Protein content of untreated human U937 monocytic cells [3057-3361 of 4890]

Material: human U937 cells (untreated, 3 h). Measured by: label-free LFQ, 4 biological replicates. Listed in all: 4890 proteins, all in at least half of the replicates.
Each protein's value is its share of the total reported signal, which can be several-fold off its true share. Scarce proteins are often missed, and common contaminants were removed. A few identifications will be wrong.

| Gene | Protein id | Protein | Share (ppm) | Seen in |
| --- | --- | --- | --- | --- |
| FBLL1 | A6NHQ2 | RNA 2'-O-methyltransferase FBLL1 | 21 | 3/4 |
| DAGLB | Q8NCG7 | Diacylglycerol lipase-beta | 21 | 4/4 |
| GOT1 | P17174 | Aspartate aminotransferase, cytoplasmic | 21 | 4/4 |
| TRIM24 | O15164 | Transcription intermediary factor 1-alpha | 21 | 4/4 |
| ASAP1 | Q9ULH1 | Arf-GAP with SH3 domain, ANK repeat and PH domain-containing protein 1 | 21 | 4/4 |
| MED20 | Q9H944 | Mediator of RNA polymerase II transcription subunit 20 | 21 | 4/4 |
| PPP4R1 | Q8TF05 | Serine/threonine-protein phosphatase 4 regulatory subunit 1 | 21 | 4/4 |
| ACACA | Q13085 | Acetyl-CoA carboxylase 1 | 21 | 4/4 |
| EZH2 | Q15910 | Histone-lysine N-methyltransferase EZH2 | 21 | 4/4 |
| CREG1 | O75629 | Protein CREG1 | 21 | 4/4 |
| STAM2 | O75886 | Signal transducing adapter molecule 2 | 21 | 3/4 |
| NOL7 | Q9UMY1 | U3 small nucleolar RNA-associated protein NOL7 | 21 | 4/4 |
| MTMR14 | Q8NCE2 | Phosphatidylinositol-3,5-bisphosphate 3-phosphatase MTMR14 | 21 | 4/4 |
| SZRD1 | Q7Z422 | SUZ RNA-binding domain-containing | 21 | 4/4 |
| CHURC1-FNTB | B4DL54 | Protein farnesyltransferase subunit beta | 21 | 4/4 |
| RAD51 | Q06609 | DNA repair protein RAD51 homolog 1 | 21 | 3/4 |
| GINS4 | Q9BRT9 | DNA replication complex GINS protein SLD5 | 21 | 4/4 |
| DGAT1 | O75907 | Diacylglycerol O-acyltransferase 1 | 21 | 4/4 |
| GATD1 | Q8NB37 | Glutamine amidotransferase-like class 1 domain-containing protein 1 | 21 | 4/4 |
| ARMC1 | Q9NVT9 | Armadillo repeat-containing protein 1 | 21 | 4/4 |
| PPP4R3B | Q5MIZ7 | Serine/threonine-protein phosphatase 4 regulatory subunit 3B | 21 | 4/4 |
| ANAPC5 | Q9UJX4 | Anaphase-promoting complex subunit 5 | 21 | 4/4 |
| ACSS2 | Q9NR19 | Acetyl-coenzyme A synthetase, cytoplasmic | 21 | 3/4 |
| RUNX1 | Q01196 | Runt-related transcription factor 1 | 21 | 4/4 |
| ACOX3 | O15254 | Peroxisomal acyl-coenzyme A oxidase 3 | 21 | 4/4 |
| DCUN1D1 | Q96GG9 | DCN1-like protein 1 | 21 | 4/4 |
| HSPE1-MOB4 | S4R3N1 | 10 kDa heat shock protein, mitochondrial | 21 | 4/4 |
| REXO4 | Q9GZR2 | RNA exonuclease 4 | 21 | 4/4 |
| RIMOC1 | A6NDU8 | RAB7A-interacting MON1-CCZ1 complex subunit 1 | 21 | 4/4 |
| MEF2D | Q14814 | Myocyte-specific enhancer factor 2D | 21 | 4/4 |
| DAG1 | Q14118 | Dystroglycan 1 | 21 | 4/4 |
| LIMD1 | Q9UGP4 | LIM domain-containing protein 1 | 21 | 4/4 |
| OGFOD1 | Q8N543 | Prolyl 3-hydroxylase OGFOD1 | 21 | 4/4 |
| RABEP2 | Q9H5N1 | Rab GTPase-binding effector protein 2 | 21 | 4/4 |
| MRPL47 | Q9HD33 | Large ribosomal subunit protein uL29m | 21 | 3/4 |
| SAP30 | O75446 | Histone deacetylase complex subunit SAP30 | 21 | 4/4 |
| PCYOX1 | Q9UHG3 | Prenylcysteine oxidase 1 | 21 | 4/4 |
| EMC7 | Q9NPA0 | Endoplasmic reticulum membrane protein complex subunit 7 | 21 | 4/4 |
| MRPS9 | P82933 | Small ribosomal subunit protein uS9m | 21 | 4/4 |
| PAK1IP1 | Q9NWT1 | p21-activated protein kinase-interacting protein 1 | 21 | 4/4 |
| ARL6IP4 | Q66PJ3 | ADP-ribosylation factor-like protein 6-interacting protein 4 | 21 | 3/4 |
| TAP2 | Q03519 | Antigen peptide transporter 2 | 21 | 4/4 |
| RAB3D | O95716 | Ras-related protein Rab-3D | 21 | 4/4 |
| SMC6 | Q96SB8 | Structural maintenance of chromosomes protein 6 | 21 | 4/4 |
| SLC2A3/SLC2A14 | P11169 | Solute carrier family 2, facilitated glucose transporter member 3 | 21 | 4/4 |
| TFAP4 | Q01664 | Transcription factor AP-4 | 21 | 4/4 |
| DOK2 | O60496 | Docking protein 2 | 21 | 4/4 |
| SELENOH | Q8IZQ5 | Selenoprotein H | 21 | 4/4 |
| MRPS24 | Q96EL2 | Small ribosomal subunit protein uS3m | 21 | 3/4 |
| PDLIM7 | Q9NR12 | PDZ and LIM domain protein 7 | 21 | 4/4 |
| DHX36 | Q9H2U1 | ATP-dependent DNA/RNA helicase DHX36 | 21 | 4/4 |
| TCF3 | P15923 | Transcription factor E2-alpha | 21 | 4/4 |
| WDFY4 | Q6ZS81 | WD repeat- and FYVE domain-containing protein 4 | 20 | 4/4 |
| KDM2A | Q9Y2K7 | Lysine-specific demethylase 2A | 20 | 4/4 |
| PRKAG1 | P54619 | 5'-AMP-activated protein kinase subunit gamma-1 | 20 | 4/4 |
| ATF2 | P15336 | Cyclic AMP-dependent transcription factor ATF-2 | 20 | 4/4 |
| MRPL3 | P09001 | Large ribosomal subunit protein uL3m | 20 | 4/4 |
| CSNK1A1/CSNK1A1L | P48729 | Casein kinase I isoform alpha | 20 | 4/4 |
| THOC6 | Q86W42 | THO complex subunit 6 | 20 | 4/4 |
| CERT1 | Q9Y5P4 | Ceramide transfer protein | 20 | 4/4 |
| ERAP1 | Q9NZ08 | Endoplasmic reticulum aminopeptidase 1 | 20 | 4/4 |
| PBXIP1 | Q96AQ6 | Pre-B-cell leukemia transcription factor-interacting protein 1 | 20 | 4/4 |
| ARID4B | Q4LE39 | AT-rich interactive domain-containing protein 4B | 20 | 4/4 |
| CNOT7 | Q9UIV1 | CCR4-NOT transcription complex subunit 7 | 20 | 3/4 |
| CMSS1 | Q9BQ75 | Protein CMSS1 | 20 | 4/4 |
| CUL5 | Q93034 | Cullin-5 | 20 | 4/4 |
| ATXN2 | Q99700 | Ataxin-2 | 20 | 4/4 |
| HDAC6 | Q9UBN7 | Protein deacetylase HDAC6 | 20 | 4/4 |
| GCOM1 | H8Y6P7 | DNA-directed RNA polymerase II subunit GRINL1A | 20 | 4/4 |
| TMEM30A | Q9NV96 | Cell cycle control protein 50A | 20 | 4/4 |
| HTATIP2 | Q9BUP3 | Protein HTATIP2 | 20 | 4/4 |
| TRIM56 | Q9BRZ2 | E3 ubiquitin-protein ligase TRIM56 | 20 | 3/4 |
| NUBP1 | P53384 | Cytosolic Fe-S cluster assembly factor NUBP1 | 20 | 4/4 |
| BIN1 | O00499 | Myc box-dependent-interacting protein 1 | 20 | 4/4 |
| PPP1R7 | Q15435 | Protein phosphatase 1 regulatory subunit 7 | 20 | 4/4 |
| COX6A1 | P12074 | Cytochrome c oxidase subunit 6A1, mitochondrial | 20 | 3/4 |
| COIL | P38432 | Coilin | 20 | 4/4 |
| ZNF787 | Q6DD87 | Zinc finger protein 787 | 20 | 4/4 |
| ASPSCR1 | Q9BZE9 | Tether containing UBX domain for GLUT4 | 20 | 3/4 |
| SRPK2 | P78362 | SRSF protein kinase 2 | 20 | 3/4 |
| LEMD3 | Q9Y2U8 | Inner nuclear membrane protein Man1 | 20 | 4/4 |
| PODXL | O00592 | Podocalyxin | 20 | 4/4 |
| NAA25 | Q14CX7 | N-alpha-acetyltransferase 25, NatB auxiliary subunit | 20 | 4/4 |
| IRF5 | Q13568 | Interferon regulatory factor 5 | 20 | 4/4 |
| FIS1 | Q9Y3D6 | Mitochondrial fission 1 protein | 20 | 4/4 |
| VPS35L | Q7Z3J2 | VPS35 endosomal protein-sorting factor-like | 20 | 4/4 |
| ORC3 | Q9UBD5 | Origin recognition complex subunit 3 | 20 | 4/4 |
| RIC8A | Q9NPQ8 | Chaperone Ric-8A | 20 | 4/4 |
| WDR44 | Q5JSH3 | WD repeat-containing protein 44 | 20 | 4/4 |
| CCDC97 | Q96F63 | Coiled-coil domain-containing protein 97 | 20 | 4/4 |
| TBC1D2 | Q9BYX2 | TBC1 domain family member 2A | 20 | 4/4 |
| NDUFA10 | O95299 | NADH dehydrogenase [ubiquinone] 1 alpha subcomplex subunit 10, mitochondrial | 20 | 4/4 |
| SNX8 | Q9Y5X2 | Sorting nexin-8 | 20 | 3/4 |
| NDC1 | Q9BTX1 | Nucleoporin NDC1 | 20 | 3/4 |
| MRPS25 | P82663 | Small ribosomal subunit protein mS25 | 20 | 4/4 |
| LUC7L | Q9NQ29 | Putative RNA-binding protein Luc7-like 1 | 20 | 4/4 |
| NRM | Q8IXM6 | Nurim | 20 | 4/4 |
| DCTN3 | O75935 | Dynactin subunit 3 | 20 | 4/4 |
| QPCTL | Q9NXS2 | Glutaminyl-peptide cyclotransferase-like protein | 20 | 4/4 |
| C19orf25 | Q9UFG5 | UPF0449 protein C19orf25 | 20 | 3/4 |
| GPHN | Q9NQX3 | Gephyrin | 20 | 4/4 |
| BACC1 | Q8IXM2 | BPTF-associated chromatin complex component 1 | 20 | 4/4 |
| MMAB | Q96EY8 | Corrinoid adenosyltransferase MMAB | 20 | 4/4 |
| RBBP5 | Q15291 | Retinoblastoma-binding protein 5 | 20 | 4/4 |
| USP47 | Q96K76 | Ubiquitin carboxyl-terminal hydrolase 47 | 20 | 4/4 |
| DHODH | Q02127 | Dihydroorotate dehydrogenase (quinone), mitochondrial | 20 | 4/4 |
| CD68 | P34810 | Macrosialin | 20 | 3/4 |
| TSG101 | Q99816 | Tumor susceptibility gene 101 protein | 20 | 4/4 |
| LAGE3 | Q14657 | EKC/KEOPS complex subunit LAGE3 | 20 | 3/4 |
| PSMB9 | P28065 | Proteasome subunit beta type-9 | 20 | 4/4 |
| MRPS26 | Q9BYN8 | Small ribosomal subunit protein mS26 | 20 | 4/4 |
| CAMK2G | Q13555 | Calcium/calmodulin-dependent protein kinase type II subunit gamma | 19 | 4/4 |
| HINT2 | Q9BX68 | Adenosine 5'-monophosphoramidase HINT2 | 19 | 4/4 |
| VKORC1 | Q9BQB6 | Vitamin K epoxide reductase complex subunit 1 | 19 | 3/4 |
| PAAF1 | Q9BRP4 | Proteasomal ATPase-associated factor 1 | 19 | 4/4 |
| TMED7 | Q9Y3B3 | Transmembrane emp24 domain-containing protein 7 | 19 | 4/4 |
| FADS1 | O60427 | Acyl-CoA (8-3)-desaturase | 19 | 4/4 |
| TTI1 | O43156 | TELO2-interacting protein 1 homolog | 19 | 4/4 |
| RAP1A | P62834 | Ras-related protein Rap-1A | 19 | 3/4 |
| MBP | P02686 | Myelin basic protein | 19 | 3/4 |
| CLN6 | Q9NWW5 | Ceroid-lipofuscinosis neuronal protein 6 | 19 | 4/4 |
| ZNF281 | Q9Y2X9 | Zinc finger protein 281 | 19 | 4/4 |
| DSN1 | Q9H410 | Kinetochore-associated protein DSN1 homolog | 19 | 4/4 |
| IKBKB | O14920 | Inhibitor of nuclear factor kappa-B kinase subunit beta | 19 | 4/4 |
| STX8 | Q9UNK0 | Syntaxin-8 | 19 | 4/4 |
| ZFAND6 | Q6FIF0 | AN1-type zinc finger protein 6 | 19 | 4/4 |
| KIF1B | O60333 | Kinesin-like protein KIF1B | 19 | 3/4 |
| DCUN1D5 | Q9BTE7 | DCN1-like protein 5 | 19 | 4/4 |
| COMMD8 | Q9NX08 | COMM domain-containing protein 8 | 19 | 4/4 |
| ALOX5AP | P20292 | Arachidonate 5-lipoxygenase-activating protein | 19 | 4/4 |
| GTF3C2 | Q8WUA4 | General transcription factor 3C polypeptide 2 | 19 | 4/4 |
| CLEC11A | Q9Y240 | C-type lectin domain family 11 member A | 19 | 4/4 |
| RING1 | Q06587 | E3 ubiquitin-protein ligase RING1 | 19 | 3/4 |
| EXOC2 | Q96KP1 | Exocyst complex component 2 | 19 | 4/4 |
| VPS28 | Q9UK41 | Vacuolar protein sorting-associated protein 28 homolog | 19 | 3/4 |
| METTL1 | Q9UBP6 | tRNA (guanine-N(7)-)-methyltransferase | 19 | 4/4 |
| MRPL58 | Q14197 | Large ribosomal subunit protein mL62 | 19 | 4/4 |
| ATP6AP2 | O75787 | Renin receptor | 19 | 4/4 |
| PPP1R14B | Q96C90 | Protein phosphatase 1 regulatory subunit 14B | 19 | 3/4 |
| MRPS34 | P82930 | Small ribosomal subunit protein mS34 | 19 | 4/4 |
| IFT25 | Q9Y547 | Intraflagellar transport protein 25 homolog | 19 | 4/4 |
| NMD3 | Q96D46 | 60S ribosomal export protein NMD3 | 19 | 4/4 |
| DRG2 | P55039 | Developmentally-regulated GTP-binding protein 2 | 19 | 4/4 |
| ACTR1B | P42025 | Beta-centractin | 19 | 4/4 |
| TDP1 | Q9NUW8 | Tyrosyl-DNA phosphodiesterase 1 | 19 | 4/4 |
| BNIP1 | Q12981 | Vesicle transport protein SEC20 | 19 | 3/4 |
| SSNA1 | O43805 | Microtubule nucleation factor SSNA1 | 19 | 3/4 |
| HPF1 | Q9NWY4 | Histone PARylation factor 1 | 19 | 3/4 |
| ACSF3 | Q4G176 | Malonate--CoA ligase ACSF3, mitochondrial | 19 | 4/4 |
| COG5 | Q9UP83 | Conserved oligomeric Golgi complex subunit 5 | 19 | 4/4 |
| SRFBP1 | Q8NEF9 | Serum response factor-binding protein 1 | 19 | 4/4 |
| MRPS30 | Q9NP92 | Large ribosomal subunit protein mL65 | 19 | 4/4 |
| CCPG1 | Q9ULG6 | Cell cycle progression protein 1 | 19 | 4/4 |
| APOOL | Q6UXV4 | MICOS complex subunit MIC27 | 19 | 4/4 |
| TMEM192 | Q8IY95 | Transmembrane protein 192 | 19 | 3/4 |
| PPWD1 | Q96BP3 | Peptidylprolyl isomerase domain and WD repeat-containing protein 1 | 19 | 4/4 |
| MCU | Q8NE86 | Calcium uniporter protein, mitochondrial | 19 | 4/4 |
| RAB11FIP5 | Q9BXF6 | Rab11 family-interacting protein 5 | 19 | 4/4 |
| NCDN | Q9UBB6 | Neurochondrin | 19 | 4/4 |
| NCF4 | Q15080 | Neutrophil cytosol factor 4 | 19 | 4/4 |
| TTF2 | Q9UNY4 | Transcription termination factor 2 | 19 | 4/4 |
| CRK | P46108 | Adapter molecule crk | 19 | 4/4 |
| TUBB3 | Q13509 | Tubulin beta-3 chain | 19 | 4/4 |
| MRPS16 | Q9Y3D3 | Small ribosomal subunit protein bS16m | 19 | 4/4 |
| PITPNA | Q00169 | Phosphatidylinositol transfer protein alpha isoform | 18 | 4/4 |
| RSBN1L | Q6PCB5 | Lysine-specific demethylase RSBN1L | 18 | 4/4 |
| RILPL2 | Q969X0 | RILP-like protein 2 | 18 | 4/4 |
| TOLLIP | Q9H0E2 | Toll-interacting protein | 18 | 4/4 |
| ATP6V0D1 | P61421 | V-type proton ATPase subunit d 1 | 18 | 4/4 |
| FOXP4 | Q8IVH2 | Forkhead box protein P4 | 18 | 4/4 |
| ZNF330 | Q9Y3S2 | Zinc finger protein 330 | 18 | 4/4 |
| SNIP1 | Q8TAD8 | Smad nuclear-interacting protein 1 | 18 | 4/4 |
| MRPL17 | Q9NRX2 | Large ribosomal subunit protein bL17m | 18 | 4/4 |
| LAMTOR1 | Q6IAA8 | Ragulator complex protein LAMTOR1 | 18 | 4/4 |
| IRGQ | Q8WZA9 | Immunity-related GTPase family Q protein | 18 | 4/4 |
| MRPS18A | Q9NVS2 | Large ribosomal subunit protein mL66 | 18 | 4/4 |
| RETN | Q9HD89 | Resistin | 18 | 4/4 |
| AGO2 | Q9UKV8 | Protein argonaute-2 | 18 | 4/4 |
| PTMS | P20962 | Parathymosin | 18 | 3/4 |
| ENY2 | Q9NPA8 | Transcription and mRNA export factor ENY2 | 18 | 4/4 |
| GID8 | Q9NWU2 | Glucose-induced degradation protein 8 homolog | 18 | 4/4 |
| FCER2 | P06734 | Low affinity immunoglobulin epsilon Fc receptor | 18 | 3/4 |
| RACGAP1 | Q9H0H5 | Rac GTPase-activating protein 1 | 18 | 4/4 |
| MRPL2 | Q5T653 | Large ribosomal subunit protein uL2m | 18 | 4/4 |
| SUZ12 | Q15022 | Polycomb protein SUZ12 | 18 | 4/4 |
| SEC24A | O95486 | Protein transport protein Sec24A | 18 | 4/4 |
| DHRS7 | Q9Y394 | Dehydrogenase/reductase SDR family member 7 | 18 | 4/4 |
| FAM120C | Q9NX05 | Constitutive coactivator of PPAR-gamma-like protein 2 | 18 | 3/4 |
| LYST | Q99698 | Lysosomal-trafficking regulator | 18 | 4/4 |
| RBIS | Q8N0T1 | Ribosomal biogenesis factor | 18 | 4/4 |
| NFU1 | Q9UMS0 | NFU1 iron-sulfur cluster scaffold homolog, mitochondrial | 18 | 4/4 |
| GOSR1 | O95249 | Golgi SNAP receptor complex member 1 | 18 | 4/4 |
| CENPB | P07199 | Major centromere autoantigen B | 18 | 4/4 |
| NCAPD3 | P42695 | Condensin-2 complex subunit D3 | 18 | 4/4 |
| EXOC3 | O60645 | Exocyst complex component 3 | 18 | 4/4 |
| STEEP1 | Q9H5V9 | STING ER exit protein | 18 | 4/4 |
| FKBP15 | Q5T1M5 | FK506-binding protein 15 | 18 | 3/4 |
| MSTO1 | Q9BUK6 | Protein misato homolog 1 | 18 | 4/4 |
| DIS3L2 | Q8IYB7 | DIS3-like exonuclease 2 | 18 | 3/4 |
| TMA16 | Q96EY4 | Translation machinery-associated protein 16 | 18 | 3/4 |
| RAP2C | Q9Y3L5 | Ras-related protein Rap-2c | 18 | 4/4 |
| TMEM165 | Q9HC07 | Putative divalent cation/proton antiporter TMEM165 | 18 | 4/4 |
| POLE | Q07864 | DNA polymerase epsilon catalytic subunit A | 18 | 4/4 |
| NSRP1 | Q9H0G5 | Nuclear speckle splicing regulatory protein 1 | 18 | 4/4 |
| PYCR2 | Q96C36 | Pyrroline-5-carboxylate reductase 2 | 18 | 4/4 |
| RGS19 | P49795 | Regulator of G-protein signaling 19 | 18 | 3/4 |
| RPF1 | Q9H9Y2 | Ribosome production factor 1 | 18 | 4/4 |
| TMEM41B | Q5BJD5 | Transmembrane protein 41B | 18 | 4/4 |
| ETV6 | P41212 | Transcription factor ETV6 | 18 | 4/4 |
| AAK1 | Q2M2I8 | AP2-associated protein kinase 1 | 18 | 4/4 |
| NUP58 | Q9BVL2 | Nucleoporin p58/p45 | 18 | 4/4 |
| SLC19A1 | P41440 | Reduced folate transporter | 18 | 4/4 |
| UTP23 | Q9BRU9 | rRNA-processing protein UTP23 homolog | 18 | 3/4 |
| ANKRD17 | O75179 | Ankyrin repeat domain-containing protein 17 | 18 | 4/4 |
| UBLCP1 | Q8WVY7 | Ubiquitin-like domain-containing CTD phosphatase 1 | 18 | 4/4 |
| WDR76 | Q9H967 | WD repeat-containing protein 76 | 18 | 4/4 |
| FDXR | P22570 | NADPH:adrenodoxin oxidoreductase, mitochondrial | 18 | 4/4 |
| VPS51 | Q9UID3 | Vacuolar protein sorting-associated protein 51 homolog | 18 | 4/4 |
| HSF1 | Q00613 | Heat shock factor protein 1 | 18 | 4/4 |
| VPS50 | Q96JG6 | Syndetin | 18 | 3/4 |
| CSNK1D | P48730 | Casein kinase I isoform delta | 18 | 4/4 |
| NHLRC2 | Q8NBF2 | NHL repeat-containing protein 2 | 18 | 3/4 |
| NAGA | P17050 | Alpha-N-acetylgalactosaminidase | 18 | 4/4 |
| FASTKD5 | Q7L8L6 | FAST kinase domain-containing protein 5, mitochondrial | 18 | 4/4 |
| MFN2 | O95140 | Mitofusin-2 | 18 | 4/4 |
| LGALS8 | O00214 | Galectin-8 | 18 | 4/4 |
| FCGRT | P55899 | IgG receptor FcRn large subunit p51 | 18 | 4/4 |
| AAR2 | Q9Y312 | Protein AAR2 homolog | 18 | 4/4 |
| TUBA1A | Q71U36 | Tubulin alpha-1A chain | 18 | 4/4 |
| SMARCB1 | Q12824 | SWI/SNF-related matrix-associated actin-dependent regulator of chromatin subfamily B member 1 | 18 | 4/4 |
| INTS12 | Q96CB8 | Integrator complex subunit 12 | 18 | 4/4 |
| PRMT7 | Q9NVM4 | Protein arginine N-methyltransferase 7 | 17 | 4/4 |
| INTS4 | Q96HW7 | Integrator complex subunit 4 | 17 | 4/4 |
| NDUFS6 | O75380 | NADH dehydrogenase [ubiquinone] iron-sulfur protein 6, mitochondrial | 17 | 3/4 |
| SPAST | Q9UBP0 | Spastin | 17 | 4/4 |
| GMPPA | Q96IJ6 | Mannose-1-phosphate guanylyltransferase regulatory subunit alpha | 17 | 4/4 |
| AKAP13 | Q12802 | A-kinase anchor protein 13 | 17 | 3/4 |
| RPP25 | Q9BUL9 | Ribonuclease P protein subunit p25 | 17 | 4/4 |
| WRNIP1 | Q96S55 | ATPase WRNIP1 | 17 | 4/4 |
| PIP4K2C | Q8TBX8 | Phosphatidylinositol 5-phosphate 4-kinase type-2 gamma | 17 | 4/4 |
| GFI1 | Q99684 | Zinc finger protein Gfi-1 | 17 | 4/4 |
| FTSJ1 | Q9UET6 | tRNA (cytidine(32)/guanosine(34)-2'-O)-methyltransferase | 17 | 4/4 |
| ZFP91 | Q96JP5 | E3 ubiquitin-protein ligase ZFP91 | 17 | 4/4 |
| AURKB | Q96GD4 | Aurora kinase B | 17 | 4/4 |
| NIF3L1 | Q9GZT8 | NIF3-like protein 1 | 17 | 4/4 |
| NUP37 | Q8NFH4 | Nucleoporin Nup37 | 17 | 3/4 |
| NOL8 | Q76FK4 | Nucleolar protein 8 | 17 | 4/4 |
| INTS9 | Q9NV88 | Integrator complex subunit 9 | 17 | 4/4 |
| OS9 | Q13438 | Protein OS-9 | 17 | 4/4 |
| GMEB2 | Q9UKD1 | Glucocorticoid modulatory element-binding protein 2 | 17 | 3/4 |
| TMF1 | P82094 | TATA element modulatory factor | 17 | 4/4 |
| ABCB10 | Q9NRK6 | ATP-binding cassette sub-family B member 10, mitochondrial | 17 | 4/4 |
| NLRC3 | Q7RTR2 | NLR family CARD domain-containing protein 3 | 17 | 2/4 |
| NECTIN1 | Q15223 | Nectin-1 | 17 | 3/4 |
| EEF2K | O00418 | Eukaryotic elongation factor 2 kinase | 17 | 4/4 |
| ALAS1 | P13196 | 5-aminolevulinate synthase, non-specific, mitochondrial | 17 | 3/4 |
| PLBD2 | Q8NHP8 | Putative phospholipase B-like 2 | 17 | 4/4 |
| TIPIN | Q9BVW5 | TIMELESS-interacting protein | 17 | 4/4 |
| LSG1 | Q9H089 | Large subunit GTPase 1 homolog | 17 | 4/4 |
| NDUFB5 | O43674 | NADH dehydrogenase [ubiquinone] 1 beta subcomplex subunit 5, mitochondrial | 17 | 4/4 |
| CASP6 | P55212 | Caspase-6 | 17 | 4/4 |
| GTF2H2C/GTF2H2 | Q6P1K8 | General transcription factor IIH subunit 2-like protein | 17 | 4/4 |
| RAB18 | Q9NP72 | Ras-related protein Rab-18 | 17 | 4/4 |
| ITGAL | P20701 | Integrin alpha-L | 17 | 4/4 |
| FBXO6 | Q9NRD1 | F-box only protein 6 | 17 | 3/4 |
| CDAN1 | Q8IWY9 | Codanin-1 | 17 | 4/4 |
| SLC38A2 | Q96QD8 | Sodium-coupled neutral amino acid symporter 2 | 17 | 3/4 |
| GTF2B | Q00403 | Transcription initiation factor IIB | 17 | 4/4 |
| RFT1 | Q96AA3 | Man(5)GlcNAc(2)-PP-dolichol translocation protein RFT1 | 17 | 4/4 |
| MRM1 | Q6IN84 | rRNA methyltransferase 1, mitochondrial | 17 | 4/4 |
| SCAMP4 | Q969E2 | Secretory carrier-associated membrane protein 4 | 17 | 4/4 |
| LRWD1 | Q9UFC0 | Leucine-rich repeat and WD repeat-containing protein 1 | 17 | 4/4 |
| DUSP23 | Q9BVJ7 | Dual specificity protein phosphatase 23 | 17 | 4/4 |
| RABL6 | Q3YEC7 | Rab-like protein 6 | 17 | 4/4 |
| RAB20 | Q9NX57 | Ras-related protein Rab-20 | 17 | 4/4 |
| EXOC1 | Q9NV70 | Exocyst complex component 1 | 17 | 4/4 |
| UBE4B | O95155 | Ubiquitin conjugation factor E4 B | 17 | 4/4 |
| NSMAF | Q92636 | Protein FAN | 17 | 4/4 |
| NFS1 | Q9Y697 | Cysteine desulfurase | 17 | 4/4 |
| KHDC4 | Q7Z7F0 | KH homology domain-containing protein 4 | 17 | 3/4 |
| TMED1 | Q13445 | Transmembrane emp24 domain-containing protein 1 | 17 | 4/4 |
| ATAD2B | Q9ULI0 | ATPase family AAA domain-containing protein 2B | 17 | 4/4 |
| DRAP1 | Q14919 | Dr1-associated corepressor | 17 | 4/4 |
| MAX | P61244 | Protein max | 17 | 4/4 |
| DNTTIP1 | Q9H147 | Deoxynucleotidyltransferase terminal-interacting protein 1 | 17 | 4/4 |
| LRIF1 | Q5T3J3 | Ligand-dependent nuclear receptor-interacting factor 1 | 17 | 4/4 |
| GEMIN8 | Q9NWZ8 | Gem-associated protein 8 | 17 | 3/4 |
| CHMP2B | Q9UQN3 | Charged multivesicular body protein 2b | 17 | 4/4 |
| TBK1 | Q9UHD2 | Serine/threonine-protein kinase TBK1 | 16 | 4/4 |
| HMGCL | P35914 | Hydroxymethylglutaryl-CoA lyase, mitochondrial | 16 | 4/4 |
| PINX1 | Q96BK5 | PIN2/TERF1-interacting telomerase inhibitor 1 | 16 | 4/4 |
| PREPL | Q4J6C6 | Prolyl endopeptidase-like | 16 | 4/4 |
| EPDR1 | Q9UM22 | Mammalian ependymin-related protein 1 | 16 | 4/4 |
| RIOK1 | Q9BRS2 | Serine/threonine-protein kinase RIO1 | 16 | 4/4 |
| TMEM38B | Q9NVV0 | Trimeric intracellular cation channel type B | 16 | 4/4 |
| PCF11 | O94913 | Pre-mRNA cleavage complex 2 protein Pcf11 | 16 | 4/4 |
| MARK2 | Q7KZI7 | Serine/threonine-protein kinase MARK2 | 16 | 4/4 |
| GNG2 | P59768 | Guanine nucleotide-binding protein G(I)/G(S)/G(O) subunit gamma-2 | 16 | 4/4 |
| CRYZL1 | O95825 | Quinone oxidoreductase-like protein 1 | 16 | 4/4 |
| SCRN3 | Q0VDG4 | Secernin-3 | 16 | 4/4 |
| PHC2 | Q8IXK0 | Polyhomeotic-like protein 2 | 16 | 4/4 |
| MNAT1 | P51948 | CDK-activating kinase assembly factor MAT1 | 16 | 4/4 |
| CDC123 | O75794 | Translation initiation factor eIF2 assembly protein | 16 | 4/4 |
| ELP6 | Q0PNE2 | Elongator complex protein 6 | 16 | 4/4 |
| MICAL1 | Q8TDZ2 | [F-actin]-monooxygenase MICAL1 | 16 | 4/4 |